ATPase family AAA domain-containing protein 3A (Atad3a) in Rattus norvegicus

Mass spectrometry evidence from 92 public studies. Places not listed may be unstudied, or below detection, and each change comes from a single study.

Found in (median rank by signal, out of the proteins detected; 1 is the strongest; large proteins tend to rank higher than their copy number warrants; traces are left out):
  R28 cells; #120 of 4200 (1 study)
  heart primordium; #800 of 7200 (1 study)
  kidney tubules; #740 of 5900 (1 study)
  primitive heart tube; #820 of 7100 (1 study)
  INS-1 cells; #770 of 5000 (1 study)
  left ventricle; #810 of 5400 (1 study)
  right ventricle; #830 of 5300 (1 study)
  spinal cord; #930 of 5500 (4 studies, 390 to 2000)
  lateral septum; #800 of 3800 (1 study)
  biotube graft; #560 of 1600 (1 study)
  atrial cardiomyocytes; #940 of 4400 (1 study)
  heart ventricle; #660 of 2100 (1 study)
  RCS cells; #890 of 3400 (1 study)
  glomerulus; #1200 of 6200 (1 study)
  heart left ventricle; #900 of 3300 (4 studies, 750 to 1200)
  kidney; #1000 of 4000 (6 studies, 700 to 1800)
  medial prefrontal cortex; #1100 of 4500 (1 study)
  heart; #1100 of 4100 (10 studies, middle half 820 to 1200)
  liver; #920 of 3000 (12 studies, middle half 860 to 1000)
  frontal cortex; #1300 of 5800 (2 studies, 860 to 1700)
  right atrium; #1300 of 5700 (1 study)
  hippocampus; #1100 of 4200 (10 studies, middle half 710 to 1600)
  INS-1 832/13 cells; #1000 of 3200 (1 study)
  left atrium; #1300 of 5600 (1 study)
  NR8383 macrophages; #640 of 1300 (1 study)
  oligodendrocyte precursor cells; #1100 of 3400 (1 study)
  nucleus accumbens; #1400 of 5900 (2 studies, 850 to 2000)
  medial amygdala; #1200 of 4500 (1 study)
  brain; #1100 of 3200 (9 studies, middle half 980 to 1300)
  cardiomyocytes; #1100 of 3500 (4 studies, 540 to 1600)
  prostate; #1200 of 3900 (1 study)
  cortical neurons; #1200 of 3300 (2 studies, 1100 to 1300)
  INS-1E cells; #2100 of 10000 (1 study)
  cardiomyocyte-neuron co-culture; #1100 of 2500 (1 study)
  ovary; #1100 of 2400 (1 study)
  C6 cells; #820 of 1300 (1 study)
  cerebellum molecular layer; #1600 of 5100 (1 study)
  NR8383 cells; #1400 of 3700 (2 studies, 620 to 2200)
  cerebellar white matter; #1700 of 4900 (1 study)
  neocortex; #1400 of 3300 (1 study)
  neurointermediate lobe of pituitary; #2100 of 7400 (2 studies, 1900 to 2300)
  trigeminal ganglion; #1900 of 4800 (1 study)
  skeletal muscle; #1200 of 1700 (1 study)
  testis; #1500 of 3000 (4 studies, 1400 to 2800)
  bone marrow mesenchymal stromal cells; #2600 of 7300 (1 study)
  primary hepatocytes; #1400 of 2200 (1 study)
  spleen; #1600 of 2600 (1 study)
  cardiac fibroblasts; #1600 of 2800 (1 study)
  submandibular gland; #2200 of 4700 (1 study)
  lung; #3100 of 7600 (2 studies, 2700 to 3500)
  astrocytes; #2200 of 3700 (1 study)
  cultured neuronal cells; #3700 of 6300 (1 study)

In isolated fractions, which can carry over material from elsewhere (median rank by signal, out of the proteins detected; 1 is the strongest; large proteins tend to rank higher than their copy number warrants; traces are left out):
  L6 myoblasts, membranes; #240 of 6200 (1 study)
  right ventricle, mitochondria; #200 of 2500 (1 study)
  spermatids, manchette; #210 of 1700 (1 study)
  frontal cortex, synaptosomes; #480 of 6700 (1 study)
  hippocampus, synaptosomes; #450 of 2100 (1 study)
  INS-1E cells, nucleus; #960 of 9300 (1 study)
  INS-1E cells, membranes; #990 of 9300 (1 study)
  hippocampus, synaptoneurosomes; #730 of 3800 (1 study)
  cultured neurons, membranes; #580 of 2300 (1 study)
  prefrontal cortex, synaptosomes; #510 of 1800 (1 study)
  liver, microsomes; #1400 of 5400 (1 study)

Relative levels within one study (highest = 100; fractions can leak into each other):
  left ventricle 100, right ventricle 83, right atrium 44, left atrium 40
  liver 100, brain 97, kidney 87, heart 66, down to lung 16
  kidney 100, testis 51, skeletal muscle 35, lung 31
  fractions of INS-1E cells: nucleus 100, membranes 61, whole 25, cytoplasm 2

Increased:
  angiotumoroids of primary rat breast tumor cells co-cultured with adipose-derived microvascular fragments in low-attachment culture vs spheroids of primary rat breast tumor cells grown in low-attachment culture | angiotumoroid (tumor cells plus microvascular fragments) vs tumor cell spheroid | 1.6-fold (n=4)

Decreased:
  membrane-enriched fraction of rat L6 myoblast cell line differentiated into myotubes | 7-day myotubes vs undifferentiated myoblasts | 1.3-fold (n=3)

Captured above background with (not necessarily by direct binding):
  RFP-Trap pull-downs from neonatal rat ventricular myocytes | PDE2A2-mCherry pull-down vs mCherry alone | 2.3-fold (n=3)
  RFP-Trap pull-downs from neonatal rat ventricular myocytes | PDE3A1-mCherry pull-down vs mCherry alone | 2.3-fold (n=3)

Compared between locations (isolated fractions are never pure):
  Rattus norvegicus INS-1E cells | cytoplasm vs total lysate | 16-fold lower (n=3)
  Rattus norvegicus INS-1E cells | membrane fraction vs total lysate | 2-fold higher (n=3)
  Rattus norvegicus INS-1E cells | nucleus vs total lysate | 3.7-fold higher (n=3)
  Rattus norvegicus | kidney vs lung | 6.1-fold higher (n=8, technical repeats)
  Rattus norvegicus | tubules vs glomeruli, after ex vivo perifusion | 2.5-fold higher (n=3)
  heart tissue of rats | left atrium vs left ventricle | 2.4-fold lower (n=3)
  Rattus norvegicus | lung vs kidney | 3.2-fold lower (n=4)
  Rattus norvegicus | skeletal muscle vs liver, both fresh frozen | 1.8-fold lower (n=4)
  heart tissue of rats | right atrium vs right ventricle | 1.9-fold lower (n=3)
  Rattus norvegicus | leg muscle vs kidney | 2.5-fold lower (n=4)
  Rattus norvegicus | testis vs liver, both fresh frozen | 1.7-fold lower (n=4)
  Rattus norvegicus | testis vs kidney | 1.9-fold lower (n=4)